Title: Caenorhabditis elegans Secreted protein (CELE_F59B1.2) [O61880]

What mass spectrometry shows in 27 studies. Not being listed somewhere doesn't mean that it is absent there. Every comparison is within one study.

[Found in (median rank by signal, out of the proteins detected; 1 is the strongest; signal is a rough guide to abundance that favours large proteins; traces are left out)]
• whole body: rank 470 of 4700 (7 studies, 210 to 750)
• whole organism: rank 460 of 4100 (6 studies, 140 to 1300)
• intestine: rank 490 of 2100 (1 study)
• adult worm: rank 530 of 2100 (1 study)
• dauer larva: rank 670 of 3100 (1 study)
• larva: rank 730 of 3300 (1 study)
• whole worm: rank 480 of 1400 (1 study)
• whole animal: rank 1000 of 4700 (4 studies, 930 to 1400)
• L4 larva: rank 720 of 1700 (1 study)
• young adult: rank 2100 of 5200 (2 studies, 1000 to 3100)

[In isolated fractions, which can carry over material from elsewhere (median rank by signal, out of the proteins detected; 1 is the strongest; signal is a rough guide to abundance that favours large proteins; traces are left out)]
• whole-animal lysate, soluble fraction: rank 300 of 4000 (1 study)

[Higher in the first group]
• adult day 10 vs adult day 1 [single whole adult Caenorhabditis elegans worms]: 3.6-fold (n=10)
• adult day 5 vs adult day 1 [single whole adult Caenorhabditis elegans worms]: 2.5-fold (n=11)
• mobility class C vs mobility class A [single whole aged Caenorhabditis elegans worms]: 1.8-fold (n=10)
• UV-B (60 mJ/cm2, 6 h) vs mock treatment [whole L1 larvae of Caenorhabditis elegans (wild type N2)]: 1.6-fold (n=5)
• UV-B (60 mJ/cm2, 6 h) vs mock treatment [whole L1 larvae of Caenorhabditis elegans lin-52(n771) mutants]: 1.6-fold (n=5)
• day 5 vs day 1 of adulthood, wild type [whole adult C. elegans worms]: 2-fold (n=4)
• daf-2(e1370) vs wild type, both at day 15 of adulthood [whole adult C. elegans worms]: 2.5-fold (n=4)
• adult day 12 vs adult day 2, both control RNAi [whole adult Caenorhabditis elegans worms fed E. coli HT115]: 3.5-fold (n=5)

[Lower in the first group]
• ncl-1 RNAi vs control RNAi at adult day 12 [whole adult Caenorhabditis elegans worms fed E. coli HT115]: 1.6-fold (n=5)

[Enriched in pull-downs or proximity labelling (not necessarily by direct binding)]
• GCN-1 pull-down vs N2 control [GFP-Trap pull-downs from Caenorhabditis elegans]: 2.8-fold (n=3)

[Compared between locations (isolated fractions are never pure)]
• gonad vs intestine, single-worm tissue [Caenorhabditis elegans]: 35-fold lower (n=6)
• gonad vs intestine [Caenorhabditis elegans]: quantified only in intestine (n=3)